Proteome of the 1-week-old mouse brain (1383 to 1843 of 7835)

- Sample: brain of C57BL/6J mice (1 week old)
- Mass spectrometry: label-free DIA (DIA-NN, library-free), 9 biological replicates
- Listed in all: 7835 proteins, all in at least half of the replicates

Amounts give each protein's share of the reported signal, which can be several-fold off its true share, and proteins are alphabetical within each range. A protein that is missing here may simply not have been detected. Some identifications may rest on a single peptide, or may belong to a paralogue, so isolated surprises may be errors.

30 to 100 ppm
RIKEN cDNA 1810024B03 gene (1810024B03Rik); Acetoacetyl-CoA synthetase (Aacs); ATP-binding cassette sub-family F member 1 (Abcf1); Abl interactor 2 (Abi2); Active breakpoint cluster region-related protein (Abr); 3-ketoacyl-CoA thiolase A, peroxisomal (Acaa1a); Acetyl-CoA carboxylase 1 (Acaca); Complex I assembly factor ACAD9, mitochondrial (Acad9); Medium-chain specific acyl-CoA dehydrogenase, mitochondrial (Acadm); Acyl-coenzyme A thioesterase 1 (Acot1); Peroxisomal acyl-coenzyme A oxidase 1 (Acox1); Long-chain-fatty-acid--CoA ligase ACSBG1 (Acsbg1); Actin-related protein 3B (Actr3b); Acylphosphatase-1 (Acyp1); Double-stranded RNA-specific adenosine deaminase (Adar); Pituitary adenylate cyclase-activating polypeptide type I receptor (Adcyap1r1); Afadin (Afdn); ATPase family gene 2 protein homolog A (Afg2a); 1-acyl-sn-glycerol-3-phosphate acyltransferase alpha (Agpat1); Aminoacyl tRNA synthase complex-interacting multifunctional protein 1 (Aimp1); A-kinase anchor protein 12 (Akap12); Alpha-aminoadipic semialdehyde dehydrogenase (Aldh7a1); Rabankyrin-5 (Ankfy1).
Acidic leucine-rich nuclear phosphoprotein 32 family member E (Anp32e); Annexin A2 (Anxa2); AP-1 complex subunit sigma-1A (Ap1s1); AP-3 complex subunit beta-2 (Ap3b2); AP-3 complex subunit mu-2 (Ap3m2); AP-3 complex subunit sigma-1 (Ap3s1); Adenine phosphoribosyltransferase (Aprt); ADP-ribosylation factor 6 (Arf6); Rho GTPase-activating protein 39 (Arhgap39); Rho guanine nucleotide exchange factor 12 (Arhgef12); ADP-ribosylation factor-like protein 6-interacting protein 1 (Arl6ip1); Armadillo repeat-containing protein 6 (Armc6); Beta-arrestin-1 (Arrb1); Asparagine synthetase [glutamine-hydrolyzing] (Asns); Outer mitochondrial transmembrane helix translocase (Atad1); ATPase family AAA domain-containing protein 3A (Atad3a); Ubiquitin-like-conjugating enzyme ATG3 (Atg3); Plasma membrane calcium-transporting ATPase 4 (Atp2b4); V-type proton ATPase 16 kDa proteolipid subunit c (Atp6v0c); Phospholipid-transporting ATPase IA (Atp8a1); Ataxin-2-like protein (Atxn2l); Methylglutaconyl-CoA hydratase, mitochondrial (Auh); Expressed sequence AW551984 (AW551984).
Large proline-rich protein BAG6 (Bag6); HMG box transcription factor BBX (Bbx); Brevican core protein (Bcan); Branched-chain-amino-acid aminotransferase, cytosolic (Bcat1); BEN domain-containing protein 7 (Bend7); BRD4-interacting chromatin-remodeling complex-associated protein (Bicra); BRI3-binding protein (Bri3bp); BRO1 domain-containing protein BROX (Brox); Transcription factor BTF3 (Btf3); Complement component 1 Q subcomponent-binding protein, mitochondrial (C1qbp); Cell adhesion molecule 4 (Cadm4); Calcium/calmodulin-dependent protein kinase type 1 (Camk1); Calcium-regulated heat stable protein 1 (Carhsp1); Cysteine--tRNA ligase, cytoplasmic (Cars1); Chromobox protein homolog 3 (Cbx3); Cell division cycle and apoptosis regulator protein 1 (Ccar1); Coiled-coil domain-containing protein 190 (Ccdc190); Leukocyte surface antigen CD47 (Cd47); CD81 antigen (Cd81); CD9 antigen (Cd9); Serine/threonine-protein kinase MRCK beta (Cdc42bpb); Cadherin-2 (Cdh2); Chymotrypsin-like elastase family member 3B (Cela3b).
CUGBP Elav-like family member 4 (Celf4); Centromere protein T (Cenpt); MICOS complex subunit Mic19 (Chchd3); MICOS complex subunit Mic25 (Chchd6); Chromodomain-helicase-DNA-binding protein 4 (Chd4); Charged multivesicular body protein 1a (Chmp1a); Charged multivesicular body protein 1B2 (Chmp1b2); Charged multivesicular body protein 2a (Chmp2a); CBY1-interacting BAR domain-containing protein 2 (Cibar2); Cytoskeleton-associated protein 5 (Ckap5); Clathrin interactor 1 (Clint1); Protein canopy homolog 2 (Cnpy2); Contactin-associated protein like 5-1 (Cntnap5a); Coatomer subunit epsilon (Cope); COP9 signalosome complex subunit 5 (Cops5); COP9 signalosome complex subunit 8 (Cops8); Coatomer subunit zeta-1 (Copz1); Atypical kinase COQ8A, mitochondrial (Coq8a); Cleavage and polyadenylation specificity factor subunit 7 (Cpsf7); Casein kinase I isoform alpha (Csnk1a1); Casein kinase I isoform delta (Csnk1d); Chondroitin sulfate proteoglycan 4 (Cspg4); Cystatin-B (Cstb).
Catenin alpha-1 (Ctnna1); Catenin delta-1 (Ctnnd1); CTP synthase 1 (Ctps1); Cullin-2 (Cul2); Cullin-3 (Cul3); Dolichyl-diphosphooligosaccharide--protein glycosyltransferase subunit DAD1 (Dad1); Dystroglycan 1 (Dag1); DDB1- and CUL4-associated factor 7 (Dcaf7); Netrin receptor DCC (Dcc); Dynactin subunit 5 (Dctn5); Dynactin subunit 6 (Dctn6); ATP-dependent RNA helicase DDX19A (Ddx19a); Protein DEK (Dek); Density-regulated protein (Denr); 7-dehydrocholesterol reductase (Dhcr7); Dehydrogenase/reductase SDR family member 1 (Dhrs1); GTP-binding protein Di-Ras1 (Diras1); GTP-binding protein Di-Ras2 (Diras2); Disks large homolog 2 (Dlg2); Disks large-associated protein 4 (Dlgap4); DnaJ homolog subfamily C member 5 (Dnajc5); Auxilin (Dnajc6); DNA (cytosine-5)-methyltransferase 3A (Dnmt3a).
Dipeptidyl peptidase 3 (Dpp3); Protein dpy-30 homolog (Dpy30); Developmentally-regulated GTP-binding protein 1 (Drg1); Desmoplakin (Dsp); Cytoplasmic dynein 1 intermediate chain 1 (Dync1i1); EF-hand domain-containing protein D2 (Efhd2); 116 kDa U5 small nuclear ribonucleoprotein component (Eftud2); EH domain-containing protein 3 (Ehd3); Eukaryotic translation initiation factor 1 (Eif1); Eukaryotic translation initiation factor 3 subunit H (Eif3h); Eukaryotic translation initiation factor 3 subunit I (Eif3i); Eukaryotic translation initiation factor 3 subunit J-A (Eif3j1/Eif3j2); Eukaryotic translation initiation factor 3 subunit M (Eif3m); Eukaryotic translation initiation factor 5 (Eif5); Elongator complex protein 3 (Elp3); ER membrane protein complex subunit 1 (Emc1); ER membrane protein complex subunit 2 (Emc2); Emerin (Emd); Echinoderm microtubule-associated protein-like 4 (Eml4); Endonuclease domain-containing 1 protein (Endod1); Enolase-phosphatase E1 (Enoph1); Alpha-endosulfine (Ensa); Band 4.1-like protein 2 (Epb41l2).
Mammalian ependymin-related protein 1 (Epdr1); Ephrin type-B receptor 2 (Ephb2); EPM2A-interacting protein 1 (Epm2aip1); Epiplakin (Eppk1); Epidermal growth factor receptor substrate 15-like 1 (Eps15l1); Endoplasmic reticulum-Golgi intermediate compartment protein 1 (Ergic1); Endoplasmic reticulum resident protein 44 (Erp44); Exocyst complex component 7 (Exoc7); Exocyst complex component 8 (Exoc8); Protein FAM241B (Fam241b); Mitochondrial fission 1 protein (Fis1); Peptidyl-prolyl cis-trans isomerase FKBP8 (Fkbp8); Filamin-A (Flna); Flotillin-1 (Flot1); Fibronectin type III and SPRY domain-containing protein 1 (Fsd1); Far upstream element (FUSE)-binding protein 3 (Fubp3); RNA-binding protein FXR1 (Fxr1); Glucose-6-phosphate 1-dehydrogenase X (G6pdx); Glutamate decarboxylase 1 (Gad1); Glutamate decarboxylase 2 (Gad2); Glutamine amidotransferase-like class 1 domain-containing protein 1 (Gatd1); Ganglioside-induced differentiation-associated protein 1 (Gdap1); Glycerophosphodiester phosphodiesterase 1 (Gde1).
GDP-L-fucose synthase (Gfus); Golgi apparatus protein 1 (Glg1); Ganglioside GM2 activator (Gm2a); GMP reductase 1 (Gmpr); Guanine nucleotide-binding protein G(z) subunit alpha (Gnaz); Guanine nucleotide-binding protein G(I)/G(S)/G(O) subunit gamma-7 (Gng7); Golgi reassembly-stacking protein 2 (Gorasp2); G-protein-signaling modulator 1 (Gpsm1); Glutathione peroxidase 1 (Gpx1); Glyoxylate reductase/hydroxypyruvate reductase (Grhpr); Beta-adrenergic receptor kinase 1 (Grk2); Glycogen synthase kinase-3 alpha (Gsk3a); Glutathione reductase, mitochondrial (Gsr); Guanylate cyclase soluble subunit alpha-1 (Gucy1a1); Guanylate cyclase soluble subunit beta-1 (Gucy1b1); Histocompatibility 2, O region beta locus (H2-Ob); Histidine ammonia-lyase (Hal); Host cell factor 1 (Hcfc1); Haloacid dehalogenase-like hydrolase domain-containing protein 2 (Hdhd2); Beta-hexosaminidase subunit beta (Hexb); Signal peptide peptidase (Hm13); 3-hydroxy-3-methylglutaryl-coenzyme A reductase (Hmgcr); Heterogeneous nuclear ribonucleoprotein H3 (Hnrnph3).
Heterogeneous nuclear ribonucleoprotein L-like (Hnrnpll); Heterogeneous nuclear ribonucleoprotein U-like protein 1 (Hnrnpul1); Hippocalcin-like protein 4 (Hpcal4); Inactive hydroxysteroid dehydrogenase-like protein 1 (Hsdl1); Heat shock 70 kDa protein 1A (Hspa1a); Isoleucine--tRNA ligase, cytoplasmic (Iars1); Islet cell autoantigen 1 (Ica1); Insulin-degrading enzyme (Ide); Immunoglobulin superfamily member 3 (Igsf3); Inosine-5'-monophosphate dehydrogenase 2 (Impdh2); IST1 homolog (Ist1); Inositol-3-phosphate synthase 1 (Isyna1); Integrin beta-1 (Itgb1); Intersectin-1 (Itsn1); Isovaleryl-CoA dehydrogenase, mitochondrial (Ivd); Kinesin-like protein KIF1B (Kif1b); Importin subunit alpha-4 (Kpna3); Importin subunit alpha-3 (Kpna4); Importin subunit alpha-7 (Kpna6); Keratin, type I cytoskeletal 10 (Krt10); Keratin, type I cytoskeletal 19 (Krt19); Lysosome-associated membrane glycoprotein 1 (Lamp1); Ragulator complex protein LAMTOR4 (Lamtor4).
Glutathione S-transferase LANCL1 (Lancl1); Cytosol aminopeptidase (Lap3); Leucine--tRNA ligase, cytoplasmic (Lars1); Mitochondrial proton/calcium exchanger protein (Letm1); Protein ERGIC-53 (Lman1); Vesicular integral-membrane protein VIP36 (Lman2); Lon protease homolog, mitochondrial (Lonp1); Alpha-2-macroglobulin receptor-associated protein (Lrpap1); Leucine-rich repeat-containing protein 47 (Lrrc47); Leucine-rich repeat-containing protein 4B (Lrrc4b); U6 snRNA-associated Sm-like protein LSm3 (Lsm3); U6 snRNA-associated Sm-like protein LSm6 (Lsm6); U6 snRNA-associated Sm-like protein LSm7 (Lsm7); U6 snRNA-associated Sm-like protein LSm8 (Lsm8); Leukotriene A-4 hydrolase (Lta4h); Protein LZIC (Lzic); Protein MAL2 (Mal2); Mesencephalic astrocyte-derived neurotrophic factor (Manf); Dual specificity mitogen-activated protein kinase kinase 4 (Map2k4); MAP7 domain-containing protein 1 (Map7d1); Mitogen-activated protein kinase 6 (Mapk6); E3 ubiquitin-protein ligase MARCHF6 (Marchf6); MAP/microtubule affinity-regulating kinase 3 (Mark3).
MAP/microtubule affinity-regulating kinase 4 (Mark4); Methionine--tRNA ligase, cytoplasmic (Mars1); Methionine adenosyltransferase 2 subunit beta (Mat2b); Calcium uniporter protein, mitochondrial (Mcu); Magnesium-dependent phosphatase 1 (Mdp1); NADP-dependent malic enzyme (Me1); LRP chaperone MESD (Mesd); Malectin (Mlec); Protein MON2 homolog (Mon2); Mannose-P-dolichol utilization defect 1 protein (Mpdu1); 3-mercaptopyruvate sulfurtransferase (Mpst); Large ribosomal subunit protein bL12m (Mrpl12); NADH-ubiquinone oxidoreductase chain 3 (mt-Nd3); Metallothionein-3 (Mt3); Mitochondrial amidoxime reducing component 2 (Mtarc2); Microtubule cross-linking factor 3 (Mtcl3); Protein LYRIC (Mtdh); NADH-ubiquinone oxidoreductase chain 1 (Mtnd1); NADH-ubiquinone oxidoreductase chain 4 (Mtnd4); Diphosphomevalonate decarboxylase (Mvd); MYG1 exonuclease (Myg1); Myosin-6 (Myh6); Unconventional myosin-XVIIIa (Myo18a).
N-alpha-acetyltransferase 15, NatA auxiliary subunit (Naa15); NEDD8-activating enzyme E1 regulatory subunit (Nae1); Nicotinamide phosphoribosyltransferase (Nampt); Neutral cholesterol ester hydrolase 1 (Nceh1); Neuronal calcium sensor 1 (Ncs1); Protein NDRG1 (Ndrg1); NADH dehydrogenase [ubiquinone] 1 alpha subcomplex subunit 1 (Ndufa1); Nebulin (Neb); Neudesin (Nenf); Neogenin (Neo1); Ephexin-1 (Ngef); NIF3-like protein 1 (Nif3l1); Protein NipSnap homolog 3B (Nipsnap3b); Neuroligin-2 (Nlgn2); Neurolysin, mitochondrial (Nln); Nucleolar protein 56 (Nop56); NPC intracellular cholesterol transporter 2 (Npc2); Neurogranin (Nrgn); Sterol-4-alpha-carboxylate 3-dehydrogenase, decarboxylating (Nsdhl); 5'(3')-deoxyribonucleotidase, cytosolic type (Nt5c); 5'-nucleotidase domain-containing protein 3 (Nt5dc3); BDNF/NT-3 growth factors receptor (Ntrk2); Nucleobindin-1 (Nucb1).
Diphosphoinositol polyphosphate phosphohydrolase 3-alpha (Nudt10/Nudt11); Bis(5'-nucleosyl)-tetraphosphatase [asymmetrical] (Nudt2); Nucleoporin 205 (Nup205); UDP-N-acetylglucosamine--peptide N-acetylglucosaminyltransferase 110 kDa subunit (Ogt); Protocadherin 1 (Pcdh1); Prenylcysteine oxidase 1 (Pcyox1); Programmed cell death protein 10 (Pdcd10); Pyruvate dehydrogenase protein X component, mitochondrial (Pdhx); Pyruvate dehydrogenase phosphatase regulatory subunit, mitochondrial (Pdpr); Pyridoxal kinase (Pdxk); Xaa-Pro dipeptidase (Pepd); Peroxisomal biogenesis factor 19 (Pex19); Serine/threonine-protein phosphatase PGAM5, mitochondrial (Pgam5); PHD finger protein 24 (Phf24); PHD finger-like domain-containing protein 5A (Phf5a); Cytoplasmic phosphatidylinositol transfer protein 1 (Pitpnc1); cAMP-dependent protein kinase inhibitor alpha (Pkia); Pyruvate kinase PKLR (Pklr); Phospholipase A-2-activating protein (Plaa); 1-phosphatidylinositol 4,5-bisphosphate phosphodiesterase beta-1 (Plcb1); Plectin (Plec); Phospholipid phosphatase 3 (Plpp3); Phospholipid phosphatase-related protein type 3 (Plppr3).
Plexin-A4 (Plxna4); Plexin-B2 (Plxnb2); Peptidyl-prolyl cis-trans isomerase-like 1 (Ppil1); Protein phosphatase 1G (Ppm1g); Serine/threonine-protein phosphatase PP1-gamma catalytic subunit (Ppp1cc); Protein phosphatase 1 regulatory subunit 14C (Ppp1r14c); Serine/threonine-protein phosphatase 2A 56 kDa regulatory subunit beta isoform (Ppp2r5b); Serine/threonine-protein phosphatase 2A 56 kDa regulatory subunit gamma isoform (Ppp2r5c); Serine/threonine-protein phosphatase 2A 56 kDa regulatory subunit epsilon isoform (Ppp2r5e); Serine/threonine-protein phosphatase 5 (Ppp5c); PRA1 family protein 2 (Praf2); Prolyl endopeptidase-like (Prepl); Major prion protein (Prnp); Pre-mRNA-processing-splicing factor 8 (Prpf8); Protein PRRC2C (Prrc2c); Peroxiredoxin-like 2A (Prxl2a); 26S proteasome non-ATPase regulatory subunit 5 (Psmd5); 26S proteasome non-ATPase regulatory subunit 9 (Psmd9); Proteasome activator complex subunit 2 (Psme2); Proteasome activator complex subunit 3 (Psme3); Proteasome inhibitor PI31 subunit (Psmf1); Tyrosine-protein phosphatase non-receptor type 11 (Ptpn11); Receptor-type tyrosine-protein phosphatase delta (Ptprd).
Receptor-type tyrosine-protein phosphatase F (Ptprf); Poly(U)-binding-splicing factor PUF60 (Puf60); Ester hydrolase C11orf54 homolog (Q91V76); Glutamine--tRNA ligase (Qars1); Ras-related protein Rab-12 (Rab12); Ras-related protein Rab-21 (Rab21); Ras-related protein Rab-22A (Rab22a); Geranylgeranyl transferase type-2 subunit alpha (Rabggta); Guanine nucleotide exchange factor MSS4 (Rabif); Ran-binding protein 3 (Ranbp3); Ran GTPase-activating protein 1 (Rangap1); Rap1 GTPase-activating protein 1 (Rap1gap); Ras-related protein Rap-2c (Rap2c); Histone-binding protein RBBP4 (Rbbp4); Serine hydrolase RBBP9 (Rbbp9); RNA binding protein fox-1 homolog 2 (Rbfox2); RNA-binding protein 12 (Rbm12); Retinol-binding protein 1 (Rbp1); Protein RCC2 (Rcc2); Reticulocalbin-1 (Rcn1); Reticulocalbin-2 (Rcn2); Radixin (Rdx); Receptor expression-enhancing protein 1 (Reep1).
Mitochondrial Rho GTPase 1 (Rhot1); Retinaldehyde-binding protein 1 (Rlbp1); mRNA cap guanine-N(7) methyltransferase (Rnmt); Aminopeptidase B (Rnpep); Large ribosomal subunit protein P1 (Rplp1); Ribosomal protein S6 kinase alpha-3 (Rps6ka3); Ribosome-binding protein 1 (Rrbp1); RuvB-like 1 (Ruvbl1); RWD domain-containing protein 1 (Rwdd1); SANT and BTB domain regulator of class switch recombination (Sanbr); Secretory carrier-associated membrane protein 1 (Scamp1); Protein SEC13 homolog (Sec13); Protein transport protein Sec61 subunit alpha isoform 1 (Sec61a1); Semaphorin-7A (Sema7a); Serpin B6 (Serpinb6); Glia-derived nexin (Serpine2); Splicing factor 1 (Sf1); Splicing factor 3A subunit 3 (Sf3a3); Sideroflexin-5 (Sfxn5); Endophilin-B1 (Sh3glb1); Endophilin-B2 (Sh3glb2); Serine hydroxymethyltransferase, mitochondrial (Shmt2); Protein Shroom2 (Shroom2).
Protein Shroom3 (Shroom3); Shootin-1 (Shtn1); NAD-dependent protein deacetylase sirtuin-2 (Sirt2); Long-chain fatty acid transport protein 4 (Slc27a4); Solute carrier family 2, facilitated glucose transporter member 3 (Slc2a3); Sodium-coupled neutral amino acid transporter 3 (Slc38a3); Electrogenic sodium bicarbonate cotransporter 1 (Slc4a4); Sodium/calcium exchanger 2 (Slc8a2); Sodium/hydrogen exchanger 6 (Slc9a6); SWI/SNF complex subunit SMARCC2 (Smarcc2); Structural maintenance of chromosomes protein 2 (Smc2); Sphingomyelin phosphodiesterase 3 (Smpd3); U5 small nuclear ribonucleoprotein 200 kDa helicase (Snrnp200); U2 small nuclear ribonucleoprotein A' (Snrpa1); U1 small nuclear ribonucleoprotein C (Snrpc); Sorting nexin-27 (Snx27); Sorting nexin-6 (Snx6); SPARC-like protein 1 (Sparcl1); Signal peptidase complex subunit 2 (Spcs2); SLIT-ROBO Rho GTPase-activating protein 2 (Srgap2); Signal recognition particle 54 kDa protein (Srp54c); Signal recognition particle 9 kDa protein (Srp9); Serrate RNA effector molecule homolog (Srrt).
Serine/arginine-rich splicing factor 4 (Srsf4); FACT complex subunit SSRP1 (Ssrp1); STE20/SPS1-related proline-alanine-rich protein kinase (Stk39); Stathmin-3 (Stmn3); Spermatid perinuclear RNA-binding protein (Strbp); Striatin-4 (Strn4); Dolichyl-diphosphooligosaccharide--protein glycosyltransferase subunit STT3B (Stt3b); Syntaxin-binding protein 2 (Stxbp2); Protein SGT1 homolog (Sugt1); Small ubiquitin-related modifier 1 (Sumo1); Transcription elongation factor SPT6 (Supt6h); Synaptic vesicle glycoprotein 2B (Sv2b); Threonine--tRNA ligase 2, cytoplasmic (Tars3); TBC1 domain family member 15 (Tbc1d15); TBC1 domain family member 24 (Tbc1d24); Transcription elongation factor A protein 1 (Tcea1); Nucleolysin TIAR (Tial1); Mitochondrial import inner membrane translocase subunit TIM50 (Timm50); Mitochondrial import inner membrane translocase subunit Tim8 A (Timm8a1); Mitochondrial import inner membrane translocase subunit Tim8 B (Timm8b); TIP41-like protein (Tiprl); Talin-2 (Tln2); Transmembrane 9 superfamily member 2 (Tm9sf2).
Transmembrane 9 superfamily member 4 (Tm9sf4); Transmembrane emp24 domain-containing protein 2 (Tmed2); Transmembrane p24-trafficking protein 7 (Tmed7); Transmembrane protein 163 (Tmem163); Transmembrane protein 33 (Tmem33); Thioredoxin-related transmembrane protein 1 (Tmx1); Tumor necrosis factor alpha-induced protein 8-like protein 1 (Tnfaip8l1); TOM1-like protein 2 (Tom1l2); Mitochondrial import receptor subunit TOM40 homolog (Tomm40); Mitochondrial import receptor subunit TOM5 homolog (Tomm5); TP53-binding protein 1 (Tp53bp1); Tumor protein D54 (Tpd52l2); Tubulin polymerization-promoting protein family member 3 (Tppp3); Tumor protein p63-regulated gene 1-like protein (Tprg1l); Transformer-2 protein homolog alpha (Tra2a); Heat shock protein 75 kDa, mitochondrial (Trap1); Tripartite motif-containing protein 3 (Trim3); Trypsin 10 (Try10); Translin-associated protein X (Tsnax); Pre-rRNA-processing protein TSR2 homolog (Tsr2); Thiosulfate sulfurtransferase (Tst); Tubulin--tyrosine ligase-like protein 12 (Ttll12); Twinfilin-1 (Twf1).
Thioredoxin domain-containing protein 5 (Txndc5); Ubiquitin-associated protein 2-like (Ubap2l); Ubiquitin-conjugating enzyme E2 D1 (Ube2d1); Ubiquitin-like protein 5 (Ubl5); E3 ubiquitin-protein ligase UBR4 (Ubr4); Ubiquitin carboxyl-terminal hydrolase isozyme L5 (Uchl5); Ubiquitin-fold modifier-conjugating enzyme 1 (Ufc1); UTP--glucose-1-phosphate uridylyltransferase (Ugp2); Uridine 5'-monophosphate synthase (Umps); Regulator of nonsense transcripts 1 (Upf1); Ubiquitin carboxyl-terminal hydrolase 9Y (Usp9y); Vesicle-associated membrane protein-associated protein B (Vapb); Valine--tRNA ligase (Vars1); Neurosecretory protein VGF (Vgf); Vomeronasal type-1 receptor (Vmn1r227); Intermembrane lipid transfer protein VPS13B (Vps13b); Vacuolar protein sorting-associated protein 26A (Vps26a); Serine/threonine-protein kinase VRK2 (Vrk2); WD repeat-containing protein 47 (Wdr47); WD repeat-containing protein 7 (Wdr7); Xaa-Pro aminopeptidase 1 (Xpnpep1); BUB3-interacting and GLEBS motif-containing protein ZNF207 (Znf207); Zinc finger protein 428 (Znf428).
Zinc finger X-linked protein ZXDB (Zxdb).